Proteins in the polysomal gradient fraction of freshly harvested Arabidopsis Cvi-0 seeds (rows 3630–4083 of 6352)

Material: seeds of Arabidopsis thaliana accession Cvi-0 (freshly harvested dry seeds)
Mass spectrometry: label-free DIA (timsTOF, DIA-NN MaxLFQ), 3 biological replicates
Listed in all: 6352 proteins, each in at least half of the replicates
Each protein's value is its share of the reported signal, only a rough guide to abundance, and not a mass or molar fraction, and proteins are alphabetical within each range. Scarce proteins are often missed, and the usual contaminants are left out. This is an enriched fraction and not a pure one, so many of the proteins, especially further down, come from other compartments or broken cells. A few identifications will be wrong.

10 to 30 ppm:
4-coumarate--CoA ligase-like 7 (4CLL7); Aladin (AAAS); Probable acyl-activating enzyme 17, peroxisomal (AAE17); ABC transporter A family member 2 (ABCA2); ABC transporter G family member 11 (ABCG11); ABC transporter G family member 15 (ABCG15/ABCG12); Protein ABSCISIC ACID-INSENSITIVE 5 (ABI5); Acyl-CoA-binding domain-containing protein 5 (ACBP5); ACT domain-containing protein ACR6 (ACR6).
Putative peroxisomal acyl-coenzyme A oxidase 1.2 (ACX1.2); Arogenate dehydratase/prephenate dehydratase 2, chloroplastic (ADT2); Endoplasmic reticulum oxidoreductin-2 (AERO2); AT-hook motif nuclear-localized protein 14 (AHL14); AT-hook motif nuclear-localized protein 17 (AHL17); Actin-interacting protein 1-2 (AIP1-2); E3 ubiquitin-protein ligase AIRP2 (AIRP2); NADPH-dependent aldo-keto reductase, chloroplastic (AKR4C9); GDP-Man:Man(3)GlcNAc(2)-PP-Dol alpha-1,2-mannosyltransferase (ALG11).
Alpha-1,2-mannosyltransferase ALG9 (ALG9); ALA-interacting subunit 1 (ALIS1/ALIS3); THO complex subunit 4A (ALY1); THO complex subunit 4D (ALY4); AMSH-like ubiquitin thioesterase 1 (AMSH1); NADPH-dependent alkenal/one oxidoreductase, chloroplastic (AOR); AP3-complex subunit beta-A (AP3BA); Pumilio homolog 4 (APUM4); Actin-related protein 9 (ARP9).
Meiosis-specific protein ASY2 (ASY2); RNA-binding (RRM/RBD/RNP motifs) family protein (At1g01080); Leucine-rich repeat (LRR) family protein (At1g03440); Dymeclin (At1g04200); At1g04340/F19P19_23 (At1g04340); F13M7.16 protein (At1g04850); Peptidase S24/S26A/S26B/S26C family protein (At1g06200); Lactoylglutathione lyase (At1g08110); rhamnogalacturonan endolyase (At1g09910).
Pyridoxal phosphate homeostasis protein (At1g11930); Leucine-rich repeat family protein (At1g15740); Serinc-domain containing serine and sphingolipid biosynthesis protein (At1g16180); Probable methyltransferase PMT28 (At1g19430); 2-oxoisovalerate dehydrogenase subunit alpha 1, mitochondrial (At1g21400); Exostosin family protein (At1g21480); Late embryogenesis abundant protein (LEA) family protein (At1g22600); Protein LAZ1 homolog 2 (At1g23070); Polyketide cyclase/dehydrase and lipid transport superfamily protein (At1g23120).
ARM repeat superfamily protein (At1g26170); Peptidyl-prolyl cis-trans isomerase (At1g26550); GYF domain-containing protein (At1g27430); Apoptosis inhibitory protein 5 (API5) (At1g29030); Non-lysosomal glucosylceramidase (At1g33700); At1g44770 (At1g44770); SNARE associated Golgi protein family (At1g44960); Uncharacterized protein (At1g50730); Probable LRR receptor-like serine/threonine-protein kinase At1g56140 (At1g56140).
Coatomer subunit zeta-1 (At1g60970); GMP synthase [glutamine-hydrolyzing] (At1g63660); Molybdate-anion transporter (At1g64650); ARM repeat superfamily protein (At1g65220); At1g65720/F1E22_13 (At1g65720); Eukaryotic translation initiation factor SUI1 family protein (At1g71350); WD repeat protein (At1g71780); E3 ubiquitin-protein ligase RNF170 (At1g72175); Nucleoporin protein Ndc1-Nup protein (At1g73240).
Thioredoxin Y1, chloroplastic (At1g76760); O-methyltransferase family protein (At1g77530); Ubiquitin-fold modifier 1 (At1g77710); At2g03505 (At2g03505); At2g04280 (AT2G04280.1); BAT2 domain protein (At2g15860); Coiled-coil 90B-like protein (DUF1640) (At2g16460); AP-4 complex subunit sigma (At2g19790); At2g21260 (At2g21260).
Probable inactive receptor kinase At2g26730 (At2g26730); Expressed protein (At2g30710); Coatomer subunit epsilon-2 (At2g34840/At1g30630); Thioredoxin O1, mitochondrial (At2g35010); Expressed protein (At2g35790); DExH-box ATP-dependent RNA helicase DExH1 (At2g35920); At2g37400 (At2g37400); phosphoribosylaminoimidazole carboxylase (At2g37690); Myosin-G heavy chain-like protein (At2g42975).
Phosphoenolpyruvate carboxylase family protein (At2g43180); Dihydroorotate dehydrogenase (DUF3598) (At2g44760); 3-oxo-5-alpha-steroid 4-dehydrogenase (DUF1295) (At2g46890); glucose-6-phosphate 1-epimerase (At3g01590); tRNA (guanine(26)-N(2))-dimethyltransferase 2 (At3g02320); BTB/POZ domain-containing protein At3g05675 (At3g05675); At3g06170 (At3g06170); GPI transamidase component Gpi16 subunit family protein (At3g07140); F-box protein At3g12350 (At3g12350).
Serine-threonine kinase receptor-associated protein (At3g15610); HR-like lesion-inducing protein (At3g23180); Non-lysosomal glucosylceramidase (At3g24180); Probable pre-mRNA-splicing factor ATP-dependent RNA helicase DEAH5 (At3g26560); Ubiquitin carboxyl-terminal hydrolase-related protein (At3g47910); Senescence/dehydration-associated protein At3g51250 (At3g51250); AT3g52570/F22O6_50 (At3g52570); Nicastrin (At3g52640/At3g52650); AT3g62110 (At3g62110).
Glycosyl transferase family 1 protein (At4g01210); NAD(P)-binding Rossmann-fold superfamily protein (At4g03140); Malonyl-CoA decarboxylase family protein (At4g04320); Molybdopterin synthase sulfur carrier subunit (At4g10100); FAM63A-like protein (DUF544) (At4g11860); Putative pectate lyase 14 (At4g13210); AT4g20040/F18F4_140 (At4g20040); SPX domain-containing membrane protein At4g22990 (At4g22990); Protein kinase superfamily protein (At4g24100).
AT4g27020/F10M23_360 (At4g27020); At4g28200 (At4g28200); Cell wall hydroxyproline-rich glycoprotein (At4g29240); At4g30500 (At4g30500); Glucan endo-1,3-beta-glucosidase 5 (At4g31140); Nucleoporin (At4g31570); BRISC and BRCA1-A complex member 1 (At4g32960); Exostosin family protein (At4g38040); ER lumen protein retaining receptor family protein (At4g38790).
Protein LURP-one-related 15 (At5g01750); NADH dehydrogenase [ubiquinone] iron-sulfur protein 7, mitochondrial (At5g11770); At5g12410 (At5g12410); Mitochondrial substrate carrier family protein (At5g15640); ARM repeat superfamily protein (At5g15680); ADP-glucose phosphorylase (At5g18200); At5g18940 (At5g18940); Alpha/beta-Hydrolases superfamily protein (At5g19050); Alpha/beta-Hydrolases superfamily protein (At5g20060).
AT5g20600/F7C8_190 (At5g20600); 30S ribosomal protein (At5g24490); Alcohol dehydrogenase-like 6 (At5g24760); ABC1 family protein (At5g24810); Ubiquitin-like superfamily protein (At5g25270); Cytochrome b561, DM13 and DOMON domain-containing protein At5g54830 (At5g54830); Glucan endo-1,3-beta-glucosidase 9 (At5g58480); Pentatricopeptide repeat-containing protein At5g61990, mitochondrial (At5g61990); Zinc finger CCCH domain-containing protein 67 (At5g63260).
Probable sphingolipid transporter spinster homolog 2 (At5g64500); F-box protein (DUF295) (ATFDB2); Autophagy-related protein 18h (ATG18H); Ubiquitin-like modifier-activating enzyme atg7 (ATG7); Chaperone protein dnaJ 13 (ATJ13); Embryo-specific protein ATS3A (ATS3A); Beta-amylase 8 (BAM8); Bifunctional nuclease 2 (BBD2); Branched-chain-amino-acid aminotransferase 3, chloroplastic (BCAT3).
Bet1-like SNARE 1-2 (BET12); Acid beta-fructofuranosidase 4, vacuolar (BFRUCT4); Beta-glucosidase 40 (BGLU40); Brefeldin A-inhibited guanine nucleotide-exchange protein 1 (BIG1); Inactive LRR receptor-like serine/threonine-protein kinase BIR2 (BIR2); AT3g56130/F18O21_90 (BLP3); ATP-dependent helicase BRM (BRM); RNA-binding protein BRN1 (BRN1); Serine/threonine-protein kinase BSK5 (BSK5).
Serine/threonine-protein kinase BSK8 (BSK8); Mitotic checkpoint protein BUB3.1 (BUB3.1); At4g37190 (C7A10.170); Callose synthase 3 (CALS3); Calmodulin-binding transcription activator 2 (CAMTA2); Protein C2-DOMAIN ABA-RELATED 6 (CAR6); Vacuolar cation/proton exchanger 3 (CAX3); Calmodulin-binding protein 60 B (CBP60B); Cinnamoyl-CoA reductase 1 (CCR1).
Cation/calcium exchanger 4 (CCX4); Cell division cycle 5-like protein (CDC5); Magnesium transporter CorA-like family protein (CELLULOSE SYNTHASE LIKE B4); Chitin elicitor receptor kinase 1 (CERK1); NADPH-dependent aldehyde reductase 2, chloroplastic (ChlADR2); ISWI chromatin-remodeling complex ATPase CHR11 (CHR11); COP1-interacting protein 7 (CIP7); Chaperone protein ClpC2, chloroplastic (CLPC2); Protein CLP1 homolog (CLPS3).
Chorismate mutase 2 (CM2); Probable calcium-binding protein CML14 (CML14/CML13); Phosphopantetheine adenylyltransferase (COAD); COBRA-like protein 7 (COBL7); 31 kDa ribonucleoprotein, chloroplastic (CP31A); Calcium-dependent protein kinase 4 (CPK4); Calcium-dependent protein kinase 5 (CPK5/CPK6); Protein CHAPERONE-LIKE PROTEIN OF POR1, chloroplastic (CPP1); Magnesium-protoporphyrin IX monomethyl ester [oxidative] cyclase, chloroplastic (CRD1).
Calreticulin-3 (CRT3); Splicing factor Cactin (CTN); Protein CutA, chloroplastic (CUTA); Pre-mRNA-splicing factor ATP-dependent RNA helicase DEAH7 (CUV); Beta-fructofuranosidase, insoluble isoenzyme CWINV4 (CWINV4); Probable carboxylesterase 4, mitochondrial (CXE4); Peptidyl-prolyl cis-trans isomerase CYP71 (CYP71); Cytochrome P450 71B26 (CYP71B26); Cytochrome P450 72A11 (CYP72A11).
Cytochrome P450 76C2 (CYP76C2); 4-hydroxy-tetrahydrodipicolinate reductase 1, chloroplastic (DAPB1); FHA domain-containing protein DDL (DDL); Putative protease Do-like 14 (DEGP14); Protease Do-like 9 (DEGP9); DEK domain-containing chromatin-associated protein 2 (DEK2); AP-3 complex subunit delta (DELTA-ADR); Derlin-2.1 (DER2.1); Diacylglycerol O-acyltransferase 2 (DGAT2).
Phospho-2-dehydro-3-deoxyheptonate aldolase 2, chloroplastic (DHS2); Chaperone protein dnaJ A6, chloroplastic (DJA6); protein-histidine N-methyltransferase (DL3040W); SNARE associated Golgi protein family (dl4930w); Protein DMP2 (DMP2); YTH domain-containing protein ECT2 (ECT2); Probable zinc metallopeptidase EGY3, chloroplastic (EGY3); Eukaryotic translation initiation factor isoform 4E (EIF(ISO)4E); Ribosome 60S biogenesis amino-terminal protein (EMB2788).
Leucine-rich repeat receptor protein kinase EMS1 (EMS1); Obg-like ATPase 1 (ENGD-2); Early nodulin-like protein 19 (ENODL19); 3-phosphoshikimate 1-carboxyvinyltransferase (EPSPS); Electron transfer flavoprotein subunit beta, mitochondrial (ETFB); At1g53640/F22G10.8 (F22G10.8); Plant invertase/pectin methylesterase inhibitor superfamily protein (F26K9_250); Peptidyl-prolyl cis-trans isomerase FKBP16-3, chloroplastic (FKBP16-3); Peptidyl-prolyl cis-trans isomerase FKBP53 (FKBP53).
6-phosphofructo-2-kinase/fructose-2,6-bisphosphatase (FKFBP); Flavonol synthase/flavanone 3-hydroxylase (FLS1); Protein FLUORESCENT IN BLUE LIGHT, chloroplastic (FLU); Putative fucosyltransferase-like protein (FUT12); Alpha-(1,4)-fucosyltransferase (FUT13); Alpha-L-fucosidase 3 (FXG1); Glucose-6-phosphate 1-dehydrogenase 2, chloroplastic (G6PD2); Probable galacturonosyltransferase 9 (GAUT9); Guanylate-binding family protein (GBPL2).
Golgin candidate 5 (GC5); GLABRA2 expression modulator (GEM); Gene1000 protein (gene1000); Chaperone protein dnaJ GFA2, mitochondrial (GFA2); Glutamine--fructose-6-phosphate aminotransferase [isomerizing] 1 (GFAT1); UDP-N-acetylglucosamine diphosphorylase 2 (GLCNAC1PUT2/GLCNAC1PUT1); D-glycerate 3-kinase, chloroplastic (GLYK); Glyoxylate/succinic semialdehyde reductase 2, chloroplastic (GLYR2); (DL)-glycerol-3-phosphatase 2 (GPP2).
grpE; Glutathione S-transferase F12 (GSTF12); E3 ubiquitin-protein ligase HAKAI homolog (HAKAI); 1-(5-phosphoribosyl)-5-[(5-phosphoribosylamino)methylideneamino] imidazole-4-carboxamide isomerase HISN3, chloroplastic (HISN3); Probable cadmium/zinc-transporting ATPase HMA1, chloroplastic (HMA1); High mobility group B protein 10 (HMGB10); ERAD-associated E3 ubiquitin-protein ligase HRD1A (HRD1A); 17.6 kDa class I heat shock protein 2 (HSP17.6B); Isocitrate dehydrogenase [NAD] catalytic subunit 6, mitochondrial (IDH6).
IAA-amino acid hydrolase ILR1-like 4 (ILL4); ARM repeat superfamily protein (IMB4); Isopentenyl phosphate kinase (IPK); Protein IQ-DOMAIN 30 (IQD30); Regulator of Vps4 activity in the MVB pathway protein (ISTL1); Jacalin-related lectin 20 (JAL20); Ent-kaurenoic acid oxidase 2 (KAO2); K(+) efflux antiporter 3, chloroplastic (KEA3); Kinesin-like protein KIN-14E (KIN14E).
RNA polymerase II transcriptional coactivator KIWI (KIWI); Protein KINESIN LIGHT CHAIN-RELATED 1 (KLCR1); Kunitz trypsin inhibitor 5 (KTI5); Long chain acyl-CoA synthetase 1 (LACS1); Probable E3 ubiquitin-protein ligase LOG2 (LOG2); Lon protease homolog 1, mitochondrial (LON1); Protein LOW PSII ACCUMULATION 1, chloroplastic (LPA1); Lysophospholipid acyltransferase LPEAT1 (LPEAT1); Protein LYK5 (LYK5).
Diaminopimelate decarboxylase 2, chloroplastic (LYSA2); Methyl-CpG-binding domain-containing protein 11 (MBD11); Inositol-1,4,5-trisphosphate 5-phosphatase (MBG8.14); Protein MULTIPLE CHLOROPLAST DIVISION SITE 1 (MCD1); C2H2-like zinc finger protein (MDC12.25); RNA-binding (RRM/RBD/RNP motifs) family protein (MDF20.11); BRISC and BRCA1-A complex member 2 (MDH9.17); Mediator of RNA polymerase II transcription subunit 13 (MED13); Mediator of RNA polymerase II transcription subunit 14 (MED14).
Mediator of RNA polymerase II transcription subunit 25 (MED25); Mediator of RNA polymerase II transcription subunit 27 (MED27); Mediator of RNA polymerase II transcription subunit 33B (MED33B); Leucine-rich repeat (LRR) family protein (MFB13.23); GrpE protein homolog 2, mitochondrial (Mge2); Sec1 family domain-containing protein MIP3 (MIP3); Maf-like protein (MJB21.15); FAD-dependent oxidoreductase domain-containing protein 1 (MJE7.7); MLP-like protein 423 (MLP423).
Embryo-specific protein 3, (ATS3) (MMI9.4); LMBR1-like membrane protein (MNA5.1); Large ribosomal subunit protein bL9c (MNB8.13); At5g53620 (MNC6.16); ZPR1 zinc-finger domain protein (MNJ8.130); Monooxygenase 2 (MO2); Transmembrane protein (MQN23.20); MA3 DOMAIN-CONTAINING TRANSLATION REGULATORY FACTOR 2 (MRF2); Phosphatidylinositol-glycan biosynthesis class X-like protein (MSD23.3).
Peptide methionine sulfoxide reductase B2, chloroplastic (MSRB2); Monosaccharide-sensing protein 2 (MSSP2); At1g61980 (MTERF30); Mitochondrial transcription termination factor family protein (MTERF33); Mitochondrial transcription termination factor family protein (MTERF7); Very-long-chain (3R)-3-hydroxyacyl-CoA dehydratase (MTH12.2); Mitochondrial outer membrane import complex protein METAXIN (MTX1); Xyloglucan galactosyltransferase MUR3 (MUR3); NAD-dependent malic enzyme 1, mitochondrial (NAD-ME1).
Protein NAP1 (NAP1); Nucleosome assembly protein 1;3 (NAP1;3); Tetratricopeptide repeat (TPR)-like superfamily protein (NASP); Nodulin homeobox (NDX); Protein NETWORKED 3A (NET3A); Protein NETWORKED 4B (NET4B); Nicotinamidase 1 (NIC1); Ubiquitin-associated protein (DUF1068) (NKS1); Protein NUCLEOLAR COMPLEX ASSOCIATED 4 (NOC4).
25S rRNA (cytosine-C(5))-methyltransferase NOP2A (NOP2A); DNA-directed RNA polymerases II and IV subunit 5A (NRPB5A); High-affinity nitrate transporter 3.1 (NRT3.1); NADPH-dependent thioredoxin reductase 3 (NTRC); At3g63160 (OEP6); O-fucosyltransferase 15 (OFUT15); Oligopeptide transporter 3 (OPT3); Oxysterol-binding protein-related protein 3C (ORP3C); Hyperosmolality-gated Ca2+ permeable channel 4.1 (OSCA4.1).
At2g28120/F24D13.9 (OTU1); OVARIAN TUMOR DOMAIN-containing deubiquitinating enzyme 11 (OTU11); OVARIAN TUMOR DOMAIN-containing deubiquitinating enzyme 5 (OTU5); Serine--tRNA ligase, chloroplastic/mitochondrial (OVA7); TLD-domain containing nucleolar protein (OXR5); Probable prolyl 4-hydroxylase 10 (P4H10); Pectin acetylesterase 10 (PAE10/PAE12); Protein PECTIC ARABINOGALACTAN SYNTHESIS-RELATED (PAGR); Phosphatidate phosphatase PAH1 (PAH1).
Protein PAM71-homolog, chloroplastic (PAM71-HL); Purple acid phosphatase 18 (PAP18); Probable plastid-lipid-associated protein 5, chloroplastic (PAP5); Patellin-2 (PATL2); Pyridoxal 5'-phosphate synthase-like subunit PDX1.2 (PDX12); Pescadillo homolog (PES); Protein PEROXIN-4 (PEX4); Peroxisomal ATPase PEX6 (PEX6); PGR5-like protein 1B, chloroplastic (PGRL1B).
Pleckstrin homology domain-containing protein 1 (PH1); Protein PHOX4 (PHOX4); Phosphatidylinositol 4-kinase alpha 1 (PI4KA1); Early endosome antigen (PICC); Protein PIN-LIKES 2 (PILS2); Protein-L-isoaspartate O-methyltransferase 1 (PIMT1); Protein PIR (PIR); RING/U-box superfamily protein (PIR1); Plant intracellular Ras-group-related LRR protein 4 (PIRL4).
Phospholipase D zeta 2 (PLPZETA2); Pectinesterase 1 (PME1); Probable pectinesterase 53 (PME53); Potassium transporter 3 (POT3); Potassium transporter 7 (POT7); Serine/threonine-protein phosphatase PP2A-3 catalytic subunit (PP2A3); Serine/threonine-protein phosphatase PP2A-5 catalytic subunit (PP2A5); non-specific serine/threonine protein kinase (PPK1); Protein arginine N-methyltransferase 1.1 (PRMT11).
Protein arginine N-methyltransferase 1.6 (PRMT16); Photosystem I reaction center subunit N, chloroplastic (PSAN); Phosphoserine aminotransferase 2, chloroplastic (PSAT2); Rieske (2Fe-2S) domain-containing protein (PSB33); Oxygen-evolving enhancer protein 3-1, chloroplastic (PSBQ1); Glucosidase 2 subunit beta (PSL4); Protein PLASTID TRANSCRIPTIONALLY ACTIVE 10 (PTAC10); PTI1-like tyrosine-protein kinase 2 (PTI12); PTI1-like tyrosine-protein kinase 3 (PTI13).
U-box domain-containing protein 44 (PUB44); Paramyosin (PUF2); Phosphoribosylglycinamide formyltransferase, chloroplastic (PUR3); Plant UBX domain-containing protein 4 (PUX4); Dihydropyrimidinase (PYD2); Sulfhydryl oxidase 2 (QSOX2); Ras-related protein RABC2a (RABC2A); Ran-binding protein M homolog (RANBPM); E3 ubiquitin-protein ligase RGLG1 (RGLG1).
E3 ubiquitin-protein ligase RGLG2 (RGLG2); DEAD-box ATP-dependent RNA helicase 21 (RH21); DEAD-box ATP-dependent RNA helicase 32 (RH32); DEAD-box ATP-dependent RNA helicase 41 (RH41); Protein RISC-INTERACTING CLEARING 3'-5' EXORIBONUCLEASE 2 (RICE2); Pre-mRNA-splicing factor ATP-dependent RNA helicase DEAH10 (RID1); Heterogeneous nuclear ribonucleoprotein 1 (RNP1); Large ribosomal subunit protein uL23cz/uL23cy (rpl23-A); Large ribosomal subunit protein bL35c (RPL35).
DNA-directed RNA polymerase subunit beta'' (rpoC2); Small ribosomal subunit protein uS8x (RPS15AD); Small ribosomal subunit protein uS7m (RPS7); Small ribosomal subunit protein eS7y (RPS7B); 26S proteasome regulatory subunit 10B homolog A (RPT4A); Exosome complex exonuclease RRP44 homolog A (RRP44A); SUMO-activating enzyme subunit 1B-1 (SAE1B-1/SAE1B-2); Mitochondrial substrate carrier family protein (SAMTL); 1,4-alpha-glucan-branching enzyme 2-1, chloroplastic/amyloplastic (SBE2.1).
Subtilisin-like protease SBT1.3 (SBT1.3); Probable UDP-N-acetylglucosamine--peptide N-acetylglucosaminyltransferase SEC (SEC); Protein transport protein SEC23 D (SEC23D); Protein translocase subunit SECA1, chloroplastic (SECA1); Protein translocase subunit SECA2, chloroplastic (SECA2); Sialyltransferase-like protein 2 (SIA2); Small nuclear ribonucleoprotein SmD1b (SMD1B); SEED MATURATION PROTEIN 1 (SMP1); Cytosolic sulfotransferase 15 (SOT15).
Sulfoquinovosyl transferase SQD2 (SQD2); Suppressor of RPS4-RLD 1 (SRFR1); Serine/threonine-protein kinase SRK2D (SRK2D/SRK2I); Starch synthase 1, chloroplastic/amyloplastic (SS1); Probable starch synthase 4, chloroplastic/amyloplastic (SS4); Protein STRICTOSIDINE SYNTHASE-LIKE 3 (SSL3); Protein STRICTOSIDINE SYNTHASE-LIKE 7 (SSL7); 3-isopropylmalate dehydratase small subunit 3 (SSU3); Septin and tuftelin-interacting protein 1 homolog 1 (STIPL1).
SufE-like protein 1, chloroplastic/mitochondrial (SUFE1); Small ubiquitin-related modifier 1 (SUMO1/SUMO2); At2g30880/F7F1.9 (SWAP70); Syntaxin-132 (SYP132); Initiation factor 4F subunit (DUF1350) (T18D12_110); PPPDE putative thiol peptidase family protein (T1B9.26); Ribosomal protein L1p/L10e family (T20N10_10); Large ribosomal subunit protein uL10c (T2E22.37); Transcription initiation factor TFIID subunit 5 (TAF5).
Transcription initiation factor TFIID subunit 6 (TAF6); Protein trichome birefringence-like 18 (TBL18); Bifunctional TENA-E protein (TENA_E); General transcription and DNA repair factor IIH subunit TFB2 (TFB2); Thiamine biosynthetic bifunctional enzyme TH1, chloroplastic (TH1); THO complex subunit 5B (THO5B); Bifunctional dihydrofolate reductase-thymidylate synthase 1 (THY-1); Protein TIME FOR COFFEE (TIC); Protein TIC 100 (TIC100).
Protein TIC 22-like, chloroplastic (TIC22L); Protein TIC 62, chloroplastic (TIC62); Eukaryotic translation initiation factor 3 subunit D (TIF3D1); Eukaryotic initiation factor 4A-3 (TIF4A-3); Mitochondrial import inner membrane translocase subunit TIM14-3 (TIM14-3); Mitochondrial import inner membrane translocase subunit TIM22-3 (TIM22-3); Mitochondrial import inner membrane translocase subunit TIM23-2 (TIM23-2); Transmembrane 9 superfamily member 10 (TMN10); Translocase of chloroplast 132, chloroplastic (TOC132).
Translocase of chloroplast 90, chloroplastic (TOC90); Retinal-binding protein (TOPTELOMERE.1); At1g56440 (TPR5); tRNase Z TRZ2, chloroplastic (TRZ2); S-adenosyl-L-methionine-dependent tRNA 4-demethylwyosine synthase (TYW1); Splicing factor U2af large subunit A (U2AF65A); Ubiquitin carboxyl-terminal hydrolase 2 (UBP2); Ubiquitin carboxyl-terminal hydrolase 2 (UCH2); Ubiquitin carboxyl-terminal hydrolase 3 (UCH3).
UDP-glycosyltransferase 88A1 (UGT88A1); UDP-glycosyltransferase 91B1 (UGT91B1); E3 ubiquitin-protein ligase UPL6 (UPL6); Varicose-related protein (VCR); Villin-3 (VLN3); Vacuolar protein sorting-associated protein 9A (VPS9A); WPP domain-associated protein (WAP); Probable protein phosphatase 2C 59 (WIN2); Myosin-8 (XI-B).
Myosin-15 (XI-I); 5'-3' exoribonuclease 3 (XRN3); VAMP-like protein YKT61 (YKT61); Probable metal-nicotianamine transporter YSL8 (YSL8).